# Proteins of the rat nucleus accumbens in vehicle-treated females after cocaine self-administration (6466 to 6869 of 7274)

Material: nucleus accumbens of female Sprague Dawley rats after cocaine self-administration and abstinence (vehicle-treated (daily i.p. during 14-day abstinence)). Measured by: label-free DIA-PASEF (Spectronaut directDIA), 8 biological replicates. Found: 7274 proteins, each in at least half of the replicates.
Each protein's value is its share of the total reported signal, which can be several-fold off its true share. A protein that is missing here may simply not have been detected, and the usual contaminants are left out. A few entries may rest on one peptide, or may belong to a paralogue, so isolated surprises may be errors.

| gene | description | share (ppm) | found in |
| --- | --- | --- | --- |
| Fbxo22 | F-box protein 22 | 14 | 8/8 |
| Crocc | Ciliary rootlet coiled-coil, rootletin | 14 | 8/8 |
| Cfap410 | Cilia and flagella associated protein 410 | 14 | 8/8 |
| Wscd1 | Sialate:O-sulfotransferase 1 | 14 | 8/8 |
| Tmem87a | Transmembrane protein 87A | 14 | 8/8 |
| Nyap1 | Neuronal tyrosine-phosphorylated phosphoinositide-3-kinase adaptor 1 | 14 | 8/8 |
| Ubash3b | Ubiquitin associated and SH3 domain containing, B | 14 | 8/8 |
| Arhgef10l | Rho guanine nucleotide exchange factor 10 like | 14 | 8/8 |
| Ptprd | protein-tyrosine-phosphatase | 14 | 7/8 |
| Nap1l3 | Nucleosome assembly protein 1-like 3 | 14 | 7/8 |
| Rasip1 | Ras interacting protein 1 | 14 | 8/8 |
| Mef2a | Myocyte-specific enhancer factor 2A | 14 | 8/8 |
| Lrch2 | Leucine rich repeats and calponin homology domain containing 2 | 14 | 8/8 |
| ENSRNOG00000065406 | Ig-like domain-containing protein | 14 | 6/8 |
| Setd1a | SET domain containing 1A, histone lysine methyltransferase | 14 | 8/8 |
| Asphd1 | Aspartate beta-hydroxylase domain containing 1 | 14 | 8/8 |
| Parg | Poly(ADP-ribose) glycohydrolase | 14 | 8/8 |
| Cox20 | Cytochrome c oxidase assembly protein COX20, mitochondrial | 14 | 8/8 |
| Tbck | TBC1 domain containing kinase | 14 | 8/8 |
| Cdk11b | Cyclin-dependent kinase 11B | 14 | 8/8 |
| Lamtor4 | Ragulator complex protein LAMTOR4 | 14 | 8/8 |
| Myorg | Myogenesis regulating glycosidase | 14 | 8/8 |
| Mrpl47 | Large ribosomal subunit protein uL29m | 14 | 8/8 |
| Map3k10 | Mitogen-activated protein kinase kinase kinase 10 | 13 | 8/8 |
| Fzd2 | Frizzled-2 | 13 | 8/8 |
| St7 | Suppressor of tumorigenicity 7 protein | 13 | 7/8 |
| Helz | Helicase with zinc finger | 13 | 8/8 |
| Cnnm3 | Metal transporter | 13 | 8/8 |
| Orm1 | Alpha-1-acid glycoprotein | 13 | 6/8 |
| Bcat2 | Branched-chain-amino-acid aminotransferase, mitochondrial | 13 | 8/8 |
| Spin1 | Spindlin-1 | 13 | 8/8 |
| Antxr1 | Anthrax toxin receptor 1 | 13 | 8/8 |
| Ralgdsl2 | Ral guanine nucleotide dissociation stimulator-like 2 | 13 | 5/8 |
| Cyp2s1 | Cytochrome P450 | 13 | 8/8 |
| Mon1b | Vacuolar fusion protein MON1 homolog | 13 | 8/8 |
| Otub2 | ubiquitinyl hydrolase 1 | 13 | 8/8 |
| Fat1 | FAT atypical cadherin 1 | 13 | 8/8 |
| Mtg1 | Mitochondrial GTPase 1 | 13 | 8/8 |
| Nipal3 | NIPA-like domain containing 3 | 13 | 5/8 |
| Igbp1b | Immunoglobulin (CD79A) binding protein 1b | 13 | 8/8 |
| Lancl3 | LanC like family member 3 | 13 | 8/8 |
| Cd1d | Antigen-presenting glycoprotein CD1d | 13 | 8/8 |
| Ghdc | GH3 domain containing | 13 | 8/8 |
| Arrdc1 | Arrestin domain-containing protein 1 | 13 | 8/8 |
| Icam2 | Intercellular adhesion molecule 2 | 13 | 8/8 |
| Colgalt1 | procollagen galactosyltransferase | 13 | 8/8 |
| Gnpnat1 | Glucosamine 6-phosphate N-acetyltransferase | 13 | 8/8 |
| Stard3 | StAR-related lipid transfer protein 3 | 13 | 8/8 |
| Dido1 | Death inducer-obliterator 1 | 13 | 8/8 |
| Ttn | Titin | 13 | 8/8 |
| Grik3 | Glutamate receptor | 13 | 8/8 |
| Tmem229a | Transmembrane protein 229A | 13 | 7/8 |
| Fbll1 | Fibrillarin-like 1 | 13 | 8/8 |
| Dhrs4 | Dehydrogenase/reductase SDR family member 4 | 13 | 8/8 |
| Frmpd4 | FERM and PDZ domain containing 4 | 13 | 8/8 |
| Cmip | C-Maf-inducing protein | 13 | 8/8 |
| LOC108352322 | ferroxidase | 13 | 8/8 |
| Alk | Tyrosine-protein kinase receptor | 13 | 8/8 |
| Cabp1 | Calcium-binding protein 1 | 13 | 8/8 |
| Cnot11 | CCR4-NOT transcription complex subunit 11 | 13 | 8/8 |
| Ube2e3 | E2 ubiquitin-conjugating enzyme | 13 | 6/8 |
| Akt2 | RAC-beta serine/threonine-protein kinase | 13 | 8/8 |
| Ndfip2 | Nedd4 family interacting protein 2 | 13 | 7/8 |
| Erbb3 | Receptor tyrosine-protein kinase erbB-3 | 13 | 8/8 |
| AABR07028748.1 | glyceraldehyde-3-phosphate dehydrogenase (phosphorylating) | 13 | 8/8 |
| Abca7 | ATP-binding cassette sub-family A member 7 | 13 | 8/8 |
| Rps12l7 | 40S ribosomal protein S12 | 13 | 7/8 |
| Spns1 | Protein spinster homolog 1 | 13 | 8/8 |
| Usp35 | ubiquitinyl hydrolase 1 | 13 | 8/8 |
| Tgfbi | Transforming growth factor-beta-induced protein ig-h3 | 13 | 5/8 |
| Bltp3a | Bridge-like lipid transfer protein family member 3A | 13 | 8/8 |
| Adipor1 | Adiponectin receptor 1 | 13 | 8/8 |
| Pak4 | non-specific serine/threonine protein kinase | 13 | 8/8 |
| Mrpl22 | Large ribosomal subunit protein uL22m | 13 | 8/8 |
| B9d2 | B9 domain-containing protein 2 | 13 | 8/8 |
| B3galt6 | Hexosyltransferase | 13 | 8/8 |
| Matn4 | Matrilin 4 | 13 | 8/8 |
| Fkbpl | FK506-binding protein-like | 13 | 8/8 |
| Supt6h | Transcription elongation factor spt6 | 13 | 8/8 |
| Phyhd1 | Phytanoyl-CoA dioxygenase domain-containing protein 1 | 13 | 8/8 |
| Pdzd4 | PDZ domain containing 4 | 13 | 8/8 |
| Ints5 | Integrator complex subunit 5 | 13 | 8/8 |
| Ppat | Amidophosphoribosyltransferase | 13 | 8/8 |
| Sipa1l2 | Signal-induced proliferation-associated 1 like 2 | 13 | 8/8 |
| Shf | Src homology 2 domain containing F | 13 | 8/8 |
| Nelfcd | Negative elongation factor complex member C/D | 13 | 8/8 |
| Rnf115 | RING-type E3 ubiquitin transferase | 13 | 8/8 |
| Plppr1 | Phospholipid phosphatase-related protein type 1 | 13 | 8/8 |
| Hcn4 | Potassium/sodium hyperpolarization-activated cyclic nucleotide-gated channel 4 | 13 | 8/8 |
| Mtmr14 | Myotubularin related protein 14 | 13 | 8/8 |
| Dym | Dymeclin | 13 | 8/8 |
| Kcnip1 | A-type potassium channel modulatory protein KCNIP1 | 13 | 8/8 |
| Gpr26 | G-protein coupled receptor 26 | 13 | 8/8 |
| Tmem117 | Transmembrane protein 117 | 13 | 8/8 |
| Rac2 | Rac family small GTPase 2 | 13 | 8/8 |
| Wls | Protein wntless homolog | 13 | 8/8 |
| Kdelr2 | ER lumen protein-retaining receptor 2 | 13 | 8/8 |
| Atp6v0e2 | V-type proton ATPase subunit e 2 | 13 | 7/8 |
| Panx2 | Pannexin-2 | 13 | 8/8 |
| Fbxl15 | F-box/LRR-repeat protein 15 | 13 | 8/8 |
| Ehbp1l1 | EH domain binding protein 1-like 1 | 13 | 8/8 |
| Engase | mannosyl-glycoprotein endo-beta-N-acetylglucosaminidase | 13 | 8/8 |
| Tax1bp1 | Tax1-binding protein 1 homolog | 13 | 8/8 |
| Gle1 | mRNA export factor GLE1 | 13 | 8/8 |
| Polr2d | RNA polymerase II subunit D | 13 | 4/8 |
| Timp3 | Metalloproteinase inhibitor 3 | 13 | 8/8 |
| Macir | Macrophage immunometabolism regulator | 13 | 8/8 |
| Patj | InaD-like protein | 13 | 8/8 |
| Trmt61a | tRNA (adenine(58)-N(1))-methyltransferase catalytic subunit TRMT61A | 13 | 6/8 |
| Mgst1 | Microsomal glutathione S-transferase 1 | 13 | 8/8 |
| ENSRNOG00000067603 | Ig-like domain-containing protein | 13 | 8/8 |
| Bloc1s4 | Biogenesis of lysosomal organelles complex 1 subunit 4 | 13 | 8/8 |
| Gorab | RAB6-interacting golgin | 13 | 8/8 |
| Xab2 | Pre-mRNA-splicing factor SYF1 | 13 | 8/8 |
| Hexd | beta-N-acetylhexosaminidase | 13 | 8/8 |
| Papss2 | 3'-phosphoadenosine 5'-phosphosulfate synthase 2 | 13 | 8/8 |
| Ptp4a3 | Protein tyrosine phosphatase 4A3 | 13 | 8/8 |
| Raver1 | Ribonucleoprotein PTB-binding 1 | 13 | 8/8 |
| Slc8a1 | Sodium/calcium exchanger 1 | 13 | 5/8 |
| Dock2 | Dedicator of cytokinesis 2 | 13 | 8/8 |
| Mrpl34 | Large ribosomal subunit protein bL34m | 13 | 8/8 |
| Irak1 | non-specific serine/threonine protein kinase | 13 | 8/8 |
| Tmem179 | Transmembrane protein 179 | 13 | 5/8 |
| Mtcl2 | Suppressor of glucose, autophagy associated 1 | 13 | 7/8 |
| AABR07065823.2 | Ig-like domain-containing protein | 12 | 8/8 |
| Arid1a | AT-rich interaction domain 1A | 12 | 8/8 |
| Zgpat | Zinc finger CCCH-type with G patch domain-containing protein | 12 | 8/8 |
| Syndig1l | Synapse differentiation inducing 1-like | 12 | 8/8 |
| Dnttip2 | Deoxynucleotidyltransferase, terminal, interacting protein 2 | 12 | 7/8 |
| Lima1 | LIM domain and actin-binding protein 1 | 12 | 8/8 |
| Serpina3m | Serine protease inhibitor A3M | 12 | 5/8 |
| Slc36a1 | Proton-coupled amino acid transporter 1 | 12 | 8/8 |
| Enkur | Enkurin, TRPC channel interacting protein | 12 | 7/8 |
| Abhd1 | Protein ABHD1 | 12 | 8/8 |
| Creld2 | Protein disulfide isomerase Creld2 | 12 | 8/8 |
| Arhgef28 | Rho guanine nucleotide exchange factor 28 | 12 | 8/8 |
| Tmem14a | Transmembrane protein 14A | 12 | 8/8 |
| Zdhhc18 | Palmitoyltransferase | 12 | 8/8 |
| Wsb2 | WD repeat and SOCS box-containing 2 | 12 | 8/8 |
| B3glct | Beta 3-glucosyltransferase | 12 | 8/8 |
| Pde3a | cGMP-inhibited 3',5'-cyclic phosphodiesterase 3A | 12 | 8/8 |
| Bid | BH3-interacting domain death agonist | 12 | 8/8 |
| Klhdc7a | Kelch domain containing 7A | 12 | 8/8 |
| Pcbp4 | Poly(rC) binding protein 4 | 12 | 8/8 |
| Gramd2b | GRAM domain-containing protein 2B | 12 | 8/8 |
| Pde8a | Phosphodiesterase | 12 | 6/8 |
| Dop1a | DOP1 leucine zipper like protein A | 12 | 8/8 |
| Dnajc27 | DnaJ homolog subfamily C member 27 | 12 | 8/8 |
| Slc27a3 | long-chain-fatty-acid--CoA ligase | 12 | 8/8 |
| Retreg1 | Reticulophagy regulator 1 | 12 | 8/8 |
| Trir | Telomerase RNA component interacting RNase | 12 | 8/8 |
| Ftsj3 | pre-rRNA 2'-O-ribose RNA methyltransferase FTSJ3 | 12 | 6/8 |
| Plxdc2 | Plexin domain containing 2 | 12 | 8/8 |
| Slc35e1 | Solute carrier family 35 member E1 | 12 | 8/8 |
| Rpgr | Retinitis pigmentosa GTPase regulator | 12 | 8/8 |
| Jund | Transcription factor JunD | 12 | 8/8 |
| Cog5 | Conserved oligomeric Golgi complex subunit 5 | 12 | 8/8 |
| Ppp4r1 | Serine/threonine-protein phosphatase 4 regulatory subunit 1 | 12 | 8/8 |
| Tango6 | Transport and golgi organization 6 homolog | 12 | 8/8 |
| Srd5a3 | Polyprenal reductase | 12 | 7/8 |
| Cavin3 | Caveolae-associated protein 3 | 12 | 8/8 |
| Rbbp6 | RB binding protein 6, ubiquitin ligase | 12 | 8/8 |
| Paxx | PAXX, non-homologous end joining factor | 12 | 8/8 |
| Poglut1 | Protein O-glucosyltransferase 1 | 12 | 8/8 |
| Chst2 | Sulfotransferase | 12 | 8/8 |
| Mrc2 | C-type mannose receptor 2 | 12 | 7/8 |
| Ace2 | Angiotensin-converting enzyme 2 | 12 | 8/8 |
| Ncoa2 | Nuclear receptor coactivator 2 | 12 | 8/8 |
| Pyurf | Protein preY, mitochondrial | 12 | 8/8 |
| Timmdc1 | Complex I assembly factor TIMMDC1, mitochondrial | 12 | 8/8 |
| Ephx4 | Epoxide hydrolase 4 | 12 | 8/8 |
| Lbhd2 | LBH domain containing 2 | 12 | 7/8 |
| Mrps6 | Small ribosomal subunit protein bS6m | 12 | 8/8 |
| Prkcq | Protein kinase C theta type | 12 | 8/8 |
| Sema4g | Semaphorin 4G | 12 | 6/8 |
| Slx9 | SLX9 ribosome biogenesis factor | 12 | 7/8 |
| Il6st | Interleukin-6 receptor subunit beta | 12 | 8/8 |
| Fam13c | Family with sequence similarity 13, member C | 12 | 8/8 |
| Phf2 | PHD finger protein 2 | 12 | 8/8 |
| Ankh | ANKH inorganic pyrophosphate transport regulator | 12 | 8/8 |
| Lgals9 | Galectin-9 | 12 | 8/8 |
| Polr2a | DNA-directed RNA polymerase subunit | 12 | 8/8 |
| Lurap1 | Leucine rich adaptor protein 1 | 12 | 8/8 |
| Neu4 | exo-alpha-sialidase | 12 | 8/8 |
| Slitrk3 | SLIT and NTRK-like family, member 3 | 12 | 8/8 |
| Fads3 | Fatty acid desaturase 3 | 12 | 8/8 |
| F2 | Prothrombin | 12 | 8/8 |
| Eif2d | Eukaryotic translation initiation factor 2D | 12 | 8/8 |
| Trmt1l | tRNA (guanine(27)-N(2))-dimethyltransferase | 12 | 7/8 |
| Mcmbp | Mini-chromosome maintenance complex-binding protein | 12 | 8/8 |
| Wwc3 | WWC family member 3 | 12 | 8/8 |
| Fbxw11 | F-box and WD repeat domain containing 11 | 12 | 8/8 |
| Nckap5 | NCK-associated protein 5 | 12 | 7/8 |
| Rnasel | Ribonuclease L | 12 | 8/8 |
| ENSRNOG00000068655 | Tubulin/FtsZ GTPase domain-containing protein | 12 | 8/8 |
| Rftn1 | Raftlin lipid raft linker 1 | 12 | 7/8 |
| Fem1a | Protein fem-1 homolog A | 12 | 7/8 |
| Rpp38 | Ribonuclease P/MRP 38 subunit (Human) | 12 | 8/8 |
| Zbtb7a | Zinc finger and BTB domain containing 7a | 12 | 8/8 |
| Fa2h | Fatty acid 2-hydroxylase | 12 | 6/8 |
| Cdk8 | Cyclin-dependent kinase 8 | 12 | 7/8 |
| Lrp11 | LDL receptor related protein 11 | 12 | 8/8 |
| Cln6 | CLN6, transmembrane ER protein | 12 | 6/8 |
| Dhtkd1 | 2-oxoadipate dehydrogenase complex component E1 | 12 | 8/8 |
| Hmg20a | High mobility group protein 20A | 12 | 8/8 |
| Tnip1 | TNFAIP3 interacting protein 1 | 12 | 8/8 |
| Car12 | Carbonic anhydrase | 12 | 8/8 |
| Atf2 | Cyclic AMP-dependent transcription factor ATF-2 | 12 | 8/8 |
| Rapgefl1 | Rap guanine nucleotide exchange factor like 1 | 12 | 8/8 |
| KIAA0319l | Dyslexia susceptibility 2-like | 12 | 8/8 |
| Kcnn2 | Small conductance calcium-activated potassium channel protein 2 | 12 | 8/8 |
| Zfp385a | Zinc finger protein 385A | 12 | 8/8 |
| Fmo1 | Flavin-containing monooxygenase 1 | 12 | 7/8 |
| Senp2 | Sentrin-specific protease 2 | 12 | 8/8 |
| Kcna3 | Potassium voltage-gated channel subfamily A member 3 | 12 | 8/8 |
| Slc35f1 | Solute carrier family 35, member F1 | 12 | 8/8 |
| Mrps12 | Small ribosomal subunit protein uS12m | 12 | 8/8 |
| Zc3h4 | Zinc finger CCCH-type containing 4 | 12 | 8/8 |
| Mtfmt | Methionyl-tRNA formyltransferase, mitochondrial | 11 | 8/8 |
| Cul9 | Cullin 9 | 11 | 8/8 |
| Atg13 | Autophagy related 13 | 11 | 8/8 |
| Ulk1 | non-specific serine/threonine protein kinase | 11 | 8/8 |
| Armc8 | Armadillo repeat-containing protein 8 | 11 | 8/8 |
| Alkbh7 | AlkB homolog 7 | 11 | 8/8 |
| Samd4b | Sterile alpha motif domain containing 4B | 11 | 8/8 |
| Dipk2a | Divergent protein kinase domain 2A | 11 | 8/8 |
| Hdac3 | Histone deacetylase 3 | 11 | 8/8 |
| Msh6 | DNA mismatch repair protein | 11 | 8/8 |
| Dyrk1b | dual-specificity kinase | 11 | 8/8 |
| Ppp2r2b | Serine/threonine-protein phosphatase 2A 55 kDa regulatory subunit B beta isoform | 11 | 8/8 |
| Mindy1 | Ubiquitin carboxyl-terminal hydrolase MINDY-1 | 11 | 8/8 |
| Q66H24 | Uncharacterized protein C9orf40 homolog | 11 | 8/8 |
| Ajap1 | Adherens junction-associated protein 1 | 11 | 8/8 |
| Gkap1 | G kinase-anchoring protein 1 | 11 | 8/8 |
| Ankrd29 | Ankyrin repeat domain 29 | 11 | 8/8 |
| Gabpa | GA binding protein transcription factor subunit alpha | 11 | 8/8 |
| Isy1 | Pre-mRNA-splicing factor ISY1 homolog | 11 | 8/8 |
| Ppp1r11 | E3 ubiquitin-protein ligase PPP1R11 | 11 | 8/8 |
| Wdr81 | WD repeat-containing protein 81 | 11 | 8/8 |
| Lyar | Cell growth-regulating nucleolar protein | 11 | 7/8 |
| Zcchc12 | Zinc finger CCHC domain-containing protein 12 | 11 | 8/8 |
| Spg11 | SPG11 vesicle trafficking associated, spatacsin | 11 | 8/8 |
| Rbm15 | RNA binding motif protein 15 | 11 | 8/8 |
| Exosc5 | Exosome component 5 | 11 | 8/8 |
| Mtpap | Mitochondrial poly(A) polymerase | 11 | 8/8 |
| Arhgef40 | Rho guanine nucleotide exchange factor 40 | 11 | 8/8 |
| Ube2b | Ubiquitin-conjugating enzyme E2 B | 11 | 8/8 |
| Chchd7 | Coiled-coil-helix-coiled-coil-helix domain-containing protein 7 | 11 | 8/8 |
| Dpf2 | Double PHD fingers 2 | 11 | 8/8 |
| Kcnd1 | Potassium voltage-gated channel subfamily D member 1 | 11 | 8/8 |
| Fndc3a | Fibronectin type III domain containing 3a | 11 | 8/8 |
| ENSRNOG00000064457 | Cytochrome c oxidase assembly factor 5 | 11 | 8/8 |
| Prcp | Prolylcarboxypeptidase | 11 | 8/8 |
| Fhod3 | Formin homology 2 domain containing 3 | 11 | 8/8 |
| Ecd | Ecdysoneless cell cycle regulator | 11 | 8/8 |
| Zbtb21 | Zinc finger and BTB domain containing 21 | 11 | 4/8 |
| Adra2a | Alpha-2A adrenergic receptor | 11 | 8/8 |
| Sharpin | Sharpin | 11 | 8/8 |
| Samhd1 | Deoxynucleoside triphosphate triphosphohydrolase SAMHD1 | 11 | 8/8 |
| Tent4b | Terminal nucleotidyltransferase 4B | 11 | 8/8 |
| Rpf2 | Ribosome production factor 2 homolog | 11 | 8/8 |
| Psme4 | Proteasome activator subunit 4 | 11 | 8/8 |
| Tomm7 | Mitochondrial import receptor subunit TOM7 homolog | 11 | 8/8 |
| Senp8 | Sentrin-specific protease 8 | 11 | 8/8 |
| Chadl | Chondroadherin-like | 11 | 8/8 |
| Rmdn2 | Regulator of microtubule dynamics protein 2 | 11 | 8/8 |
| Kcnh4 | Voltage-gated delayed rectifier potassium channel KCNH4 | 11 | 8/8 |
| Btaf1 | B-TFIID TATA-box binding protein associated factor 1 | 11 | 7/8 |
| Ncor2 | Nuclear receptor co-repressor 2 | 11 | 8/8 |
| Ano8 | Anoctamin | 11 | 8/8 |
| Cyp2d5 | Cytochrome P450, family 2, subfamily d, polypeptide 5 | 11 | 8/8 |
| Dhx57 | DExH-box helicase 57 | 11 | 8/8 |
| Nkrf | NFKB repressing factor | 11 | 7/8 |
| Mocs2 | Molybdopterin synthase catalytic subunit | 11 | 8/8 |
| Mepce | RNA methyltransferase | 11 | 8/8 |
| Ggt5 | Glutathione hydrolase 5 proenzyme | 11 | 8/8 |
| Cct6b | Chaperonin containing TCP1 subunit 6B | 11 | 8/8 |
| C13h1orf21 | Similar to RIKEN cDNA 1700025G04 gene | 11 | 6/8 |
| Pcnx3 | Pecanex-like protein | 11 | 8/8 |
| Slc29a2 | Equilibrative nucleoside transporter 2 | 11 | 8/8 |
| C5h8orf34 | RIKEN cDNA A830018L16 gene | 11 | 8/8 |
| Lonp2 | Lon protease homolog 2, peroxisomal | 11 | 8/8 |
| Ssbp4 | Single stranded DNA binding protein 4 | 11 | 8/8 |
| Polr2i | DNA-directed RNA polymerase subunit | 11 | 8/8 |
| C5h1orf50 | Similar to chromosome 1 open reading frame 50 | 11 | 8/8 |
| Ubxn2b | UBX domain-containing protein 2B | 11 | 8/8 |
| Usp33 | Ubiquitin carboxyl-terminal hydrolase 33 | 11 | 8/8 |
| Crls1 | Cardiolipin synthase (CMP-forming) | 11 | 8/8 |
| Syt10 | Synaptotagmin-10 | 11 | 8/8 |
| Sfxn4 | Sideroflexin 4 | 11 | 8/8 |
| Mug2 | Murinoglobulin 2 | 11 | 8/8 |
| Lsp1 | Lymphocyte-specific protein 1 | 11 | 7/8 |
| Nfkb1 | Nuclear factor NF-kappa-B p105 subunit | 11 | 8/8 |
| Slc25a32 | Solute carrier family 25 member 32 | 11 | 8/8 |
| Rnf157 | E3 ubiquitin ligase Rnf157 | 11 | 8/8 |
| Slc17a5 | Sialin | 11 | 8/8 |
| Wdtc1 | WD and tetratricopeptide repeats 1 | 11 | 8/8 |
| Snx19 | Sorting nexin 19 | 11 | 8/8 |
| C9h2orf49 | Ashwin | 11 | 8/8 |
| Map2k5 | Dual specificity mitogen-activated protein kinase kinase 5 | 11 | 8/8 |
| Cggbp1 | CGG triplet repeat binding protein 1 | 11 | 8/8 |
| Ints4 | Integrator complex subunit 4 | 11 | 8/8 |
| Znf22 | Zinc finger protein 22 | 11 | 8/8 |
| Pdpn | Podoplanin | 11 | 5/8 |
| Fchsd2 | FCH and double SH3 domains 2 | 11 | 8/8 |
| Tspan15 | Tetraspanin | 11 | 8/8 |
| Kctd7 | BTB/POZ domain-containing protein KCTD7 | 11 | 8/8 |
| Prkab1 | 5'-AMP-activated protein kinase subunit beta-1 | 11 | 8/8 |
| Scube1 | Signal peptide, CUB domain and EGF like domain containing 1 | 11 | 8/8 |
| Smtn | Smoothelin | 11 | 5/8 |
| Zc3h18 | Zinc finger CCCH domain-containing protein 18 | 11 | 8/8 |
| Rnf149 | Ring finger protein 149 | 11 | 7/8 |
| Disp2 | Dispatched RND transporter family member 2 | 11 | 8/8 |
| Dcun1d5 | DCN1-like protein 5 | 11 | 8/8 |
| Atp23 | Mitochondrial inner membrane protease ATP23 | 11 | 8/8 |
| Zfpl1 | Zinc finger protein-like 1 | 11 | 8/8 |
| Cblb | E3 ubiquitin-protein ligase CBL-B | 11 | 8/8 |
| Gnl3l | G protein nucleolar 3 like | 10 | 8/8 |
| Nos3 | Nitric oxide synthase | 10 | 8/8 |
| Egfr | Receptor protein-tyrosine kinase | 10 | 8/8 |
| Arhgap12 | Rho GTPase activating protein 12 | 10 | 8/8 |
| Tpt1l2 | Translationally-controlled tumor protein | 10 | 5/8 |
| Igfbp4 | Insulin-like growth factor-binding protein 4 | 10 | 8/8 |
| Serpini1 | Neuroserpin | 10 | 8/8 |
| Rpap1 | RNA polymerase II-associated protein 1 | 10 | 8/8 |
| Tbc1d1 | TBC1 domain family member 1 | 10 | 8/8 |
| Yjefn3 | YjeF N-terminal domain containing 3 | 10 | 7/8 |
| Ap4b1 | AP complex subunit beta | 10 | 8/8 |
| Ddx3 | DEAD-box helicase 3, Y-linked | 10 | 8/8 |
| Dennd6a | DENN domain containing 6A | 10 | 8/8 |
| Ppp1r14b | Protein phosphatase 1 regulatory subunit 14B | 10 | 8/8 |
| Ctsj | Cathepsin J | 10 | 4/8 |
| Atxn1 | Ataxin-1 | 10 | 8/8 |
| Rab40b | Rab40b, member RAS oncogene family | 10 | 8/8 |
| Virma | Vir like m6A methyltransferase associated | 10 | 8/8 |
| Dvl1 | Segment polarity protein dishevelled homolog DVL-1 | 10 | 8/8 |
| Gjb6 | Gap junction protein | 10 | 6/8 |
| Uap1l1 | UDP-N-acetylglucosamine pyrophosphorylase 1 like 1 | 10 | 8/8 |
| Hivep2 | Human immunodeficiency virus type I enhancer-binding protein 2 homolog | 10 | 8/8 |
| Ppp1r10 | Serine/threonine-protein phosphatase 1 regulatory subunit 10 | 10 | 8/8 |
| Atg4c | Cysteine protease | 10 | 8/8 |
| Plch1 | Phosphoinositide phospholipase C | 10 | 8/8 |
| Chuk | Inhibitor of nuclear factor kappa-B kinase subunit alpha | 10 | 8/8 |
| Smg8 | Nonsense-mediated mRNA decay factor SMG8 | 10 | 8/8 |
| Coa4 | Cytochrome c oxidase assembly factor 4 homolog | 10 | 8/8 |
| Gpr155 | G protein-coupled receptor 155 | 10 | 8/8 |
| Cpeb3 | Cytoplasmic polyadenylation element binding protein 3 | 10 | 8/8 |
| Cstf1 | Cleavage stimulation factor subunit 1 | 10 | 8/8 |
| Tor2a | Torsin-2A | 10 | 8/8 |
| Fpgt | Fucose-1-phosphate guanylyltransferase | 10 | 8/8 |
| Smyd2 | N-lysine methyltransferase SMYD2 | 10 | 8/8 |
| Pklr | Pyruvate kinase PKLR | 10 | 8/8 |
| Pxmp2 | Peroxisomal membrane protein 2 | 10 | 8/8 |
| Hey2 | Hes-related family bHLH transcription factor with YRPW motif 2 | 10 | 7/8 |
| Rgs3 | Regulator of G-protein signaling 3 | 10 | 8/8 |
| Ift27 | Intraflagellar transport 27 | 10 | 8/8 |
| Ncoa6 | Nuclear receptor coactivator 6 | 10 | 8/8 |
| Itfg2 | Integrin alpha FG-GAP repeat containing 2 | 10 | 5/8 |
| Txnip | Thioredoxin-interacting protein | 10 | 5/8 |
| Ints14 | Integrator complex subunit 14 | 10 | 8/8 |
| Akap11 | A-kinase anchoring protein 11 | 10 | 7/8 |
| Nr2c2 | Nuclear receptor subfamily 2 group C member 2 | 10 | 8/8 |
| Pm20d2 | Xaa-Arg dipeptidase | 10 | 8/8 |
| Trak2 | Trafficking kinesin-binding protein 2 | 10 | 8/8 |
| Inhca | Inhibitor of carbonic anhydrase | 10 | 8/8 |
| Arfrp1 | ADP-ribosylation factor-related protein 1 | 10 | 8/8 |
| Scrib | Scribble planar cell polarity protein | 10 | 8/8 |
| Herc2 | HECT-type E3 ubiquitin transferase | 10 | 8/8 |
| Sin3b | SIN3 transcription regulator family member B | 9.9 | 8/8 |
| Pld4 | Phospholipase D family, member 4 | 9.9 | 7/8 |
| Mef2c | Myocyte-specific enhancer factor 2C | 9.9 | 8/8 |
| Snx14 | Sorting nexin 14 | 9.9 | 8/8 |
| Samd10 | Sterile alpha motif domain containing 10 | 9.9 | 8/8 |
| Kank4 | KN motif and ankyrin repeat domains 4 | 9.9 | 8/8 |
| Gprin2 | G protein regulated inducer of neurite outgrowth 2 | 9.9 | 8/8 |
| Trex1 | exodeoxyribonuclease III | 9.9 | 6/8 |
| Dera | deoxyribose-phosphate aldolase | 9.9 | 8/8 |
| Ccnk | Cyclin K | 9.9 | 8/8 |
| Kcnj6 | G protein-activated inward rectifier potassium channel 2 | 9.9 | 7/8 |
| Mtmr3 | phosphatidylinositol-3,5-bisphosphate 3-phosphatase | 9.9 | 8/8 |
| Rbm27 | RNA binding motif protein 27 | 9.9 | 8/8 |
| Cpeb4 | Cytoplasmic polyadenylation element binding protein 4 | 9.9 | 8/8 |
| Nectin2 | Nectin cell adhesion molecule 2 | 9.8 | 8/8 |
| Trip4 | Thyroid hormone receptor interactor 4 | 9.8 | 8/8 |
| RT1-CE10 | RT1 class Ia, locus A1 | 9.8 | 6/8 |
| Dop1b | DOP1 leucine zipper like protein B | 9.8 | 8/8 |
| Rragc | Ras-related GTP-binding protein | 9.8 | 8/8 |
| Manba | Beta-mannosidase | 9.8 | 8/8 |
| Sdf2 | Stromal cell derived factor 2 | 9.8 | 8/8 |
| Xxylt1 | Xyloside xylosyltransferase 1 | 9.8 | 8/8 |
| Slc7a4 | Solute carrier family 7, member 4 | 9.7 | 8/8 |
| Map3k4 | Mitogen activated protein kinase kinase kinase 4 | 9.7 | 8/8 |
| Polr1d | DNA-directed RNA polymerases I and III subunit RPAC2 | 9.7 | 7/8 |
| Ciao3 | Cytosolic iron-sulfur assembly component 3 | 9.7 | 8/8 |
| Fbxl17 | F-box and leucine-rich repeat protein 17 | 9.7 | 8/8 |
| Rrp7a | Ribosomal RNA processing 7 homolog A | 9.7 | 7/8 |
| Pcmtd1 | Protein-L-isoaspartate O-methyltransferase domain-containing protein 1 | 9.7 | 8/8 |
| Rbm6 | RNA binding motif protein 6 | 9.7 | 8/8 |
| Tmem164 | Transmembrane protein 164 | 9.7 | 8/8 |
| Slitrk5 | SLIT and NTRK-like family, member 5 | 9.6 | 8/8 |
| Rasgef1a | RasGEF domain family, member 1A | 9.6 | 8/8 |
| Lyrm2 | LYR motif-containing protein 2 | 9.6 | 8/8 |
| Dab2 | Disabled homolog 2 | 9.6 | 6/8 |
| Nhsl1 | NHS-like 1 | 9.6 | 8/8 |